# Danio rerio Large ribosomal subunit protein uL11 (mrpl11) [F1Q685]

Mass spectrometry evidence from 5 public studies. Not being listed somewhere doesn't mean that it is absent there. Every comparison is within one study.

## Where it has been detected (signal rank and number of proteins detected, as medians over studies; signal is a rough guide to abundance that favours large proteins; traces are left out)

- ventricle [no. 1600 of 5000 (1 study)]
- atrium [no. 1800 of 5300 (1 study)]
- larval trunk [no. 2500 of 5700 (1 study)]
- PAC2 cells [no. 2800 of 6400 (1 study)]
- larva [no. 3400 of 6000 (1 study)]
- liver [no. 3200 of 5200 (1 study)]